Bacteroides thetaiotaomicron BT_1666, Hydrolase, haloacid dehalogenase-like hydrolase

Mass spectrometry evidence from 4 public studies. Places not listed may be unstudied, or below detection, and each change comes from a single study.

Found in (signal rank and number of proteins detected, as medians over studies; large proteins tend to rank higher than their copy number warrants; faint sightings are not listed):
cultured cells (Bacteroides thetaiotaomicron with Agathobacter rectalis)  rank 380 of 2000 (1 study)
cultured cells  rank 930 of 1900 (4 studies, 420 to 1300)

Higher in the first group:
whole cells of Bacteroides thetaiotaomicron VPI-5482; BT1221 (G6PDH) deletion vs wild type: 1.5x (n=6)